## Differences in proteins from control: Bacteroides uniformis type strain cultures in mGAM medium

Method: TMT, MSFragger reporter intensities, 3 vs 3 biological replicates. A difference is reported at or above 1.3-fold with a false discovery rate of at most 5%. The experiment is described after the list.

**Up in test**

| gene | accession | protein name | factor | same direction in |
| --- | --- | --- | --- | --- |
| BACUNI_01927 | A7V2Y5 | HlyD family efflux transporter periplasmic adaptor subunit | 5.4x | 3/3 |
| BACUNI_00508 | A7UYY2 | Efflux transporter, RND family, MFP subunit | 4.9x | 3/3 |
| BACUNI_01929 | A7V2Y7 | ABC transporter, ATP-binding protein | 4.3x | 3/3 |
| BACUNI_01930 | A7V2Y8 | Transport permease protein | 4x | 3/3 |
| BACUNI_01926 | A7V2Y4 | Transporter | 3.2x | 3/3 |
| BACUNI_00510 | A7UYY4 | Efflux transporter, outer membrane factor lipoprotein, NodT family | 2.9x | 3/3 |
| BACUNI_01932 | A7V2Z0 | ABC-2 type transporter | 2.6x | 3/3 |
| BACUNI_00509 | A7UYY3 | Putative ATP synthase F0, A subunit | 2.4x | 3/3 |
| BACUNI_01475 | A7V1N7 | Tat pathway signal sequence domain protein | 1.6x | 3/3 |
| BACUNI_01451 | A7V1L3 | Carboxypeptidase-like regulatory domain-containing protein | 1.5x | 3/3 |
| BACUNI_04283 | A7V9K8 | Putative glutamate/gamma-aminobutyrate antiporter | 1.5x | 3/3 |
| BACUNI_04280 | A7V9K5 | Glutamate decarboxylase | 1.4x | 3/3 |
| BACUNI_00672 | A7UZE4 | Arylsulfatase | 1.4x | 3/3 |
| BACUNI_00751 | A7UZM0 | Efflux transporter, RND family, MFP subunit | 1.3x | 3/3 |
| BACUNI_00388 | A7UYL6 | DUF4136 domain-containing protein | 1.3x | 3/3 |

The comparison: dicumarol added to erythromycin vs erythromycin alone. Bacteroides uniformis cultures grown anaerobically in mGAM were exposed for 30 minutes either to erythromycin alone or to erythromycin plus dicumarol. Comparing the two treatments shows what dicumarol adds when the macrolide is already present. Dicumarol, a coumarin anticoagulant, is one of several unrelated drugs that shield gut Bacteroidaceae from macrolide antibiotics.

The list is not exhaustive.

The proteins raised by dicumarol are mainly the subunits of the RND efflux system BACUNI_00508–00510 and of the ABC transporter cluster BACUNI_01926–01932. A second RND adaptor, BACUNI_00751, rose only slightly. Glutamate decarboxylase and a glutamate/GABA antiporter, which make up an acid-resistance system, also increased a little.